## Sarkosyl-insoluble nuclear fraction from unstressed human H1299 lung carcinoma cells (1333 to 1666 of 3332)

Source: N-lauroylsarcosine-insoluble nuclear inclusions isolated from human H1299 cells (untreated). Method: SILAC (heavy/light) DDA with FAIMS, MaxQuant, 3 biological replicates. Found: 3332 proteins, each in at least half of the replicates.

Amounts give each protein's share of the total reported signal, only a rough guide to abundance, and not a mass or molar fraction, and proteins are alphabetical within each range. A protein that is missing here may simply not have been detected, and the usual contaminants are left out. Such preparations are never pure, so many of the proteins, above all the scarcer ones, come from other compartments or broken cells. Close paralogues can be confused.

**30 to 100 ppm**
ACAD9 (Complex I assembly factor ACAD9, mitochondrial); BCR (Breakpoint cluster region protein); CDAN1 (Codanin-1); CDK12 (Cyclin-dependent kinase 12); CHD3 (Chromodomain-helicase-DNA-binding protein 3); CIP2A (Protein CIP2A); CKS2 (Cyclin-dependent kinases regulatory subunit 2); CNP (2',3'-cyclic-nucleotide 3'-phosphodiesterase); COPE (Coatomer subunit epsilon).
CSNK1A1 (Casein kinase I isoform alpha); CYC1 (Cytochrome c1, heme protein, mitochondrial); DDX49 (Probable ATP-dependent RNA helicase DDX49); DIP2B (Disco-interacting protein 2 homolog B); EFHD2 (EF-hand domain-containing protein D2); EGFR (Epidermal growth factor receptor); EIF4G2 (Eukaryotic translation initiation factor 4 gamma 2); ETHE1 (Persulfide dioxygenase ETHE1, mitochondrial); FBXO11 (F-box only protein 11).
FEN1 (Flap endonuclease 1); GNL1 (Guanine nucleotide-binding protein-like 1); GTF3C2 (General transcription factor 3C polypeptide 2); GTF3C5 (General transcription factor 3C polypeptide 5); HARS1 (Histidine--tRNA ligase, cytoplasmic); HAUS6 (HAUS augmin-like complex subunit 6); HNRNPLL (Heterogeneous nuclear ribonucleoprotein L-like); LAMTOR1 (Ragulator complex protein LAMTOR1); LIMA1 (LIM domain and actin-binding protein 1).
LYZ (Lysozyme C); MAP4 (Microtubule-associated protein 4); MRPL24 (Large ribosomal subunit protein uL24m); MRPL47 (Large ribosomal subunit protein uL29m); NRDE2 (Nuclear exosome regulator NRDE2); OFD1 (Centriole and centriolar satellite protein OFD1); OGA (Protein O-GlcNAcase); ORC3 (Origin recognition complex subunit 3); PPA2 (Inorganic pyrophosphatase 2, mitochondrial).
PRMT5 (Protein arginine N-methyltransferase 5); PTGES3 (Prostaglandin E synthase 3); PUF60 (Poly(U)-binding-splicing factor PUF60); PUM1 (Pumilio homolog 1); RBM25 (RNA-binding protein 25); RPP21 (Ribonuclease P protein subunit p21); RRAS2 (Ras-related protein R-Ras2); RRP15 (RRP15-like protein); SCRN1 (Secernin-1).
SPCS3 (Signal peptidase complex subunit 3); SRP14 (Signal recognition particle 14 kDa protein); TAGLN2 (Transgelin-2); TEP1 (Telomerase protein component 1); TFB1M (Dimethyladenosine transferase 1, mitochondrial); TMEM11 (Transmembrane protein 11, mitochondrial); TOPORS (E3 ubiquitin-protein ligase Topors); TRAPPC4 (Trafficking protein particle complex subunit 4); TSEN34 (tRNA-splicing endonuclease subunit Sen34).
TYMS (Thymidylate synthase); WDR35 (WD repeat-containing protein 35); ZC3H3 (Zinc finger CCCH domain-containing protein 3); ZMYM3 (Zinc finger MYM-type protein 3); ZNF3 (Zinc finger protein 3).

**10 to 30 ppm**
AARSD1 (Alanyl-tRNA editing protein Aarsd1); ABCF3 (ATP-binding cassette sub-family F member 3); ACAD11 (Acyl-CoA dehydrogenase family member 11); ACAP2 (Arf-GAP with coiled-coil, ANK repeat and PH domain-containing protein 2); ACOT7 (Cytosolic acyl coenzyme A thioester hydrolase); ADSS2 (Adenylosuccinate synthetase isozyme 2); AGO1 (Protein argonaute-1); AHCYL2 (Adenosylhomocysteinase 3); AIMP1 (Aminoacyl tRNA synthase complex-interacting multifunctional protein 1); AIP (AH receptor-interacting protein); AK1 (Adenylate kinase isoenzyme 1); AMOTL2 (Angiomotin-like protein 2); ANXA4 (Annexin A4); APEH (Acylamino-acid-releasing enzyme); ARF6 (ADP-ribosylation factor 6); ARL2 (ADP-ribosylation factor-like protein 2); ARMC6 (Armadillo repeat-containing protein 6); ARPC5 (Actin-related protein 2/3 complex subunit 5); ARPC5L (Actin-related protein 2/3 complex subunit 5-like protein).
ASH1L (Histone-lysine N-methyltransferase ASH1L); ASPH (Aspartyl/asparaginyl beta-hydroxylase); ATG101 (Autophagy-related protein 101); ATL3 (Atlastin-3); ATP5PB (ATP synthase peripheral stalk subunit b, mitochondrial); ATP6V0A1 (V-type proton ATPase 116 kDa subunit a 1); ATP6V1D (V-type proton ATPase subunit D); ATXN2 (Ataxin-2); AZGP1 (Zinc-alpha-2-glycoprotein); BAG2 (BAG family molecular chaperone regulator 2); BAG6 (Large proline-rich protein BAG6); BASP1 (Brain acid soluble protein 1); BAZ1A (Bromodomain adjacent to zinc finger domain protein 1A); BBX (HMG box transcription factor BBX); BUB1 (Mitotic checkpoint serine/threonine-protein kinase BUB1); BUD13 (BUD13 homolog); BZW2 (eIF5-mimic protein 1); C3 (Complement C3); CAPN2 (Calpain-2 catalytic subunit).
CAPRIN1 (Caprin-1); CCDC14 (Coiled-coil domain-containing protein 14); CCDC93 (Coiled-coil domain-containing protein 93); CCNB1 (G2/mitotic-specific cyclin-B1); CCNB2 (G2/mitotic-specific cyclin-B2); CCZ1B/CCZ1 (Vacuolar fusion protein CCZ1 homolog B); CDK17 (Cyclin-dependent kinase 17); CDK6 (Cyclin-dependent kinase 6); CEP131 (Centrosomal protein of 131 kDa); CEP78 (Centrosomal protein of 78 kDa); CHCHD3 (MICOS complex subunit MIC19); CHD8 (Chromodomain-helicase-DNA-binding protein 8); CKAP4 (Cytoskeleton-associated protein 4); CLCN7 (H(+)/Cl(-) exchange transporter 7); CNPY2 (Protein canopy homolog 2); COPS5 (COP9 signalosome complex subunit 5); CPSF7 (Cleavage and polyadenylation specificity factor subunit 7); CTBP1 (C-terminal-binding protein 1); CTTN (Src substrate cortactin).
CXXC1 (CXXC-type zinc finger protein 1); DBNL (Drebrin-like protein); DHCR24 (Delta(24)-sterol reductase); DHCR7 (7-dehydrocholesterol reductase); DIAPH1 (Protein diaphanous homolog 1); DIMT1 (Dimethyladenosine transferase); DNAJC13 (DnaJ homolog subfamily C member 13); DRG1 (Developmentally-regulated GTP-binding protein 1); DRG2 (Developmentally-regulated GTP-binding protein 2); ECHDC1 (Ethylmalonyl-CoA decarboxylase); ECT2 (Protein ECT2); EDC4 (Enhancer of mRNA-decapping protein 4); ELP3 (Elongator complex protein 3); EMC1 (ER membrane protein complex subunit 1); EML4 (Echinoderm microtubule-associated protein-like 4); ENTR1 (Endosome-associated-trafficking regulator 1); ERCC6L (DNA excision repair protein ERCC-6-like); ETF1 (Eukaryotic peptide chain release factor subunit 1); EXOSC2 (Exosome complex component RRP4).
FAM83D (Protein FAM83D); FAM98A (Protein FAM98A); FAM98B (Protein FAM98B); FARP2 (FERM, ARHGEF and pleckstrin domain-containing protein 2); FHIP2B (FHF complex subunit HOOK-interacting protein 2B); FIP1L1 (Pre-mRNA 3'-end-processing factor FIP1); FKBP1A (Peptidyl-prolyl cis-trans isomerase FKBP1A); FLOT2 (Flotillin-2); FMNL3 (Formin-like protein 3); FMR1 (Fragile X messenger ribonucleoprotein 1); FUS (RNA-binding protein FUS); FYCO1 (FYVE and coiled-coil domain-containing protein 1); GAPVD1 (GTPase-activating protein and VPS9 domain-containing protein 1); GBE1 (1,4-alpha-glucan-branching enzyme); GET3 (ATPase GET3); GGH (Gamma-glutamyl hydrolase); GIPC1 (PDZ domain-containing protein GIPC1); GOLGA2 (Golgin subfamily A member 2); GPATCH8 (G patch domain-containing protein 8).
GRWD1 (Glutamate-rich WD repeat-containing protein 1); GTF2H2C/GTF2H2 (General transcription factor IIH subunit 2-like protein); HERC5 (E3 ISG15--protein ligase HERC5); HLA-C (HLA class I histocompatibility antigen, C alpha chain); HMOX1 (Heme oxygenase 1); HPS6 (BLOC-2 complex member HPS6); IBTK (Inhibitor of Bruton tyrosine kinase); INO80 (Chromatin-remodeling ATPase INO80); IPO5 (Importin-5); IPO8 (Importin-8); ISG20L2 (Interferon-stimulated 20 kDa exonuclease-like 2); ITGA6 (Integrin alpha-6); ITPR3 (Inositol 1,4,5-trisphosphate-gated calcium channel ITPR3); KDM5C (Lysine-specific demethylase 5C); KHSRP (Far upstream element-binding protein 2); KIF11 (Kinesin-like protein KIF11); KIF2C (Kinesin-like protein KIF2C); KIFBP (KIF-binding protein); L1RE1 (LINE-1 retrotransposable element ORF1 protein).
LACTB2 (Endoribonuclease LACTB2); LAMB3 (Laminin subunit beta-3); LBR (Delta(14)-sterol reductase LBR); LENG8 (Leukocyte receptor cluster member 8); LLGL1 (Lethal(2) giant larvae protein homolog 1); LLPH (Protein LLP homolog); LMAN2 (Vesicular integral-membrane protein VIP36); LRSAM1 (E3 ubiquitin-protein ligase LRSAM1); LSM3 (U6 snRNA-associated Sm-like protein LSm3); LYPLA1 (Acyl-protein thioesterase 1); MACROH2A2 (Core histone macro-H2A.2); MAD1L1 (Mitotic spindle assembly checkpoint protein MAD1); MAP7D1 (MAP7 domain-containing protein 1); MARCKS (Myristoylated alanine-rich C-kinase substrate); MAT2A (S-adenosylmethionine synthase isoform type-2); ME2 (NAD-dependent malic enzyme, mitochondrial); MEGF8 (Multiple epidermal growth factor-like domains protein 8); METTL13 (eEF1A lysine and N-terminal methyltransferase); MLH1 (DNA mismatch repair protein Mlh1).
MRPL15 (Large ribosomal subunit protein uL15m); MRPL21 (Large ribosomal subunit protein bL21m); MRPL27 (Large ribosomal subunit protein bL27m); MRPL38 (Large ribosomal subunit protein mL38); MRPS14 (Small ribosomal subunit protein uS14m); MRPS18B (Small ribosomal subunit protein mS40); MRPS24 (Small ribosomal subunit protein uS3m); MRPS34 (Small ribosomal subunit protein mS34); MSH2 (DNA mismatch repair protein Msh2); MT-ND5 (NADH-ubiquinone oxidoreductase chain 5); MTCH1 (Mitochondrial carrier homolog 1); MTHFD2 (Bifunctional methylenetetrahydrofolate dehydrogenase/cyclohydrolase, mitochondrial); MTOR (Serine/threonine-protein kinase mTOR); MYG1 (MYG1 exonuclease); NAA15 (N-alpha-acetyltransferase 15, NatA auxiliary subunit); NANS (N-acetylneuraminate-9-phosphate synthase); NCEH1 (Neutral cholesterol ester hydrolase 1); NCOA4 (Nuclear receptor coactivator 4); NDUFA12 (NADH dehydrogenase [ubiquinone] 1 alpha subcomplex subunit 12).
NDUFA2 (NADH dehydrogenase [ubiquinone] 1 alpha subcomplex subunit 2); NDUFA4 (Cytochrome c oxidase subunit NDUFA4); NDUFV1 (NADH dehydrogenase [ubiquinone] flavoprotein 1, mitochondrial); NEMF (Ribosome quality control complex subunit NEMF); NLE1 (Notchless protein homolog 1); NOSIP (Nitric oxide synthase-interacting protein); NRBP1 (Nuclear receptor-binding protein); NSDHL (Sterol-4-alpha-carboxylate 3-dehydrogenase, decarboxylating); NSFL1C (NSFL1 cofactor p47); NUDT1 (Oxidized purine nucleoside triphosphate hydrolase); NUP160 (Nuclear pore complex protein Nup160); NUP188 (Nucleoporin NUP188); OAT (Ornithine aminotransferase, mitochondrial); PARP2 (Poly [ADP-ribose] polymerase 2); PCMT1 (Protein-L-isoaspartate(D-aspartate) O-methyltransferase); PCNA (Proliferating cell nuclear antigen); PDCD6 (Programmed cell death protein 6); PDS5A (Sister chromatid cohesion protein PDS5 homolog A); PELP1 (Proline-, glutamic acid- and leucine-rich protein 1).
PEPD (Xaa-Pro dipeptidase); PEX5 (Peroxisomal targeting signal 1 receptor); PHF19 (PHD finger protein 19); PHF5A (PHD finger-like domain-containing protein 5A); PHF6 (PHD finger protein 6); PHF8 (Histone lysine demethylase PHF8); PKN2 (Serine/threonine-protein kinase N2); PKP2 (Plakophilin-2); POLA1 (DNA polymerase alpha catalytic subunit); POLD2 (DNA polymerase delta subunit 2); PPAT (Amidophosphoribosyltransferase); PPP1CB (Serine/threonine-protein phosphatase PP1-beta catalytic subunit); PRAME (Melanoma antigen preferentially expressed in tumors); PRMT1 (Protein arginine N-methyltransferase 1); PRPF4 (U4/U6 small nuclear ribonucleoprotein Prp4); PSMC6 (26S proteasome regulatory subunit 10B); PSMD1 (26S proteasome non-ATPase regulatory subunit 1); PSMD11 (26S proteasome non-ATPase regulatory subunit 11); PSMD13 (26S proteasome non-ATPase regulatory subunit 13).
PSMD5 (26S proteasome non-ATPase regulatory subunit 5); PSMD6 (26S proteasome non-ATPase regulatory subunit 6); PTCD3 (Small ribosomal subunit protein mS39); PTMA (Prothymosin alpha); PTMS (Parathymosin); PTPN23 (Tyrosine-protein phosphatase non-receptor type 23); RAB14 (Ras-related protein Rab-14); RAD23A (UV excision repair protein RAD23 homolog A); RAD51C (DNA repair protein RAD51 homolog 3); RAI1 (Retinoic acid-induced protein 1); RB1 (Retinoblastoma-associated protein); RBM5 (RNA-binding protein 5); RFC3 (Replication factor C subunit 3); RNGTT (mRNA-capping enzyme); RP2 (Protein XRP2); RPA2 (Replication protein A 32 kDa subunit); RPS28 (Small ribosomal subunit protein eS28); RPS5 (Small ribosomal subunit protein uS7); RPTOR (Regulatory-associated protein of mTOR).
RPUSD3 (Mitochondrial mRNA pseudouridine synthase RPUSD3); SACS (Sacsin); SCRIB (Protein scribble homolog); SCRN2 (Secernin-2); SDAD1 (Protein SDA1 homolog); SEC11A/SEC11B (Signal peptidase complex catalytic subunit SEC11A); SEC23B (Protein transport protein Sec23B); SEC23IP (SEC23-interacting protein); SENP5 (Sentrin-specific protease 5); SERBP1 (SERPINE1 mRNA-binding protein 1); SF3A2 (Splicing factor 3A subunit 2); SF3B6 (Splicing factor 3B subunit 6); SH3BGRL3 (SH3 domain-binding glutamic acid-rich-like protein 3); SHMT1 (Serine hydroxymethyltransferase, cytosolic); SKP1 (S-phase kinase-associated protein 1); SLC25A11 (Mitochondrial 2-oxoglutarate/malate carrier protein); SNIP1 (Smad nuclear-interacting protein 1); SNRPD3 (Small nuclear ribonucleoprotein Sm D3); SNW1 (SNW domain-containing protein 1).
SPCS2 (Signal peptidase complex subunit 2); SREBF1 (Sterol regulatory element-binding protein 1); SRGAP2/SRGAP2B/SRGAP2C (SLIT-ROBO Rho GTPase-activating protein 2); SSB (Lupus La protein); STAT3 (Signal transducer and activator of transcription 3); STT3B (Dolichyl-diphosphooligosaccharide--protein glycosyltransferase subunit STT3B); SUCLA2 (Succinate--CoA ligase [ADP-forming] subunit beta, mitochondrial); SUCLG1 (Succinate--CoA ligase [ADP/GDP-forming] subunit alpha, mitochondrial); SUMO1/SUMO1P1 (Small ubiquitin-related modifier 1); SVIL (Supervillin); TAOK2 (Serine/threonine-protein kinase TAO2); TGFB1 (Transforming growth factor beta-1 proprotein); TJP2 (Tight junction protein 2); TMED10 (Transmembrane emp24 domain-containing protein 10); TMED7 (Transmembrane emp24 domain-containing protein 7); TMEM43 (Transmembrane protein 43); TNPO3 (Transportin-3); TOMM34 (Mitochondrial import receptor subunit TOM34); TRIB3 (Tribbles homolog 3).
TRIM28 (Transcription intermediary factor 1-beta); TRIP12 (E3 ubiquitin-protein ligase TRIP12); TRMT1L (tRNA (guanine(27)-N(2))-dimethyltransferase); TRMT2A (tRNA (uracil-5-)-methyltransferase homolog A); TTK (Dual specificity protein kinase TTK); TUBB2A (Tubulin beta-2A chain); UBAP2L (Ubiquitin-associated protein 2-like); UBE2D3 (Ubiquitin-conjugating enzyme E2 D3); UBE2K (Ubiquitin-conjugating enzyme E2 K); UBR5 (E3 ubiquitin-protein ligase UBR5); UHRF1 (E3 ubiquitin-protein ligase UHRF1); UTP25 (U3 small nucleolar RNA-associated protein 25 homolog); VPS39 (Vam6/Vps39-like protein); WASH3P/WASH2P/WASH6P (Putative WAS protein family homolog 3); WBP2 (WW domain-binding protein 2); WDR13 (WD repeat-containing protein 13); WDR81 (WD repeat-containing protein 81); XPOT (Exportin-T); YME1L1 (ATP-dependent zinc metalloprotease YME1L1).
YY1 (Transcriptional repressor protein YY1); ZC3H14 (Zinc finger CCCH domain-containing protein 14); ZC3H7B (Zinc finger CCCH domain-containing protein 7B); ZFP82 (Zinc finger protein 82 homolog); ZNF100 (Zinc finger protein 100); ZNF184 (Zinc finger protein 184); ZNF302 (Zinc finger protein 302); ZNF724 (Zinc finger protein 724); ZYX (Zyxin).